Title: Q8SCM6 (PHIKZ286) in Pseudomonas phage phiKZ

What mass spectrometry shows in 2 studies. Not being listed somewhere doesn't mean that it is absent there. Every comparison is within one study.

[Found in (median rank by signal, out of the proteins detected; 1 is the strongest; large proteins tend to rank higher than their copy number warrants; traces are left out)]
- cultured cells (Pseudomonas aeruginosa with Pseudomonas phage phiKZ)	no. 800 of 3000 (2 studies)

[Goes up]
- Pseudomonas aeruginosa cells grown in culture; phiKZ infection (5 min) vs uninfected, without Juk: 7.7-fold (n=3)

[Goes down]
- Pseudomonas aeruginosa cells grown in culture; Juk-expressing vs Juk-lacking cells, both infected with phiKZ for 5 min: 4.6-fold (n=3)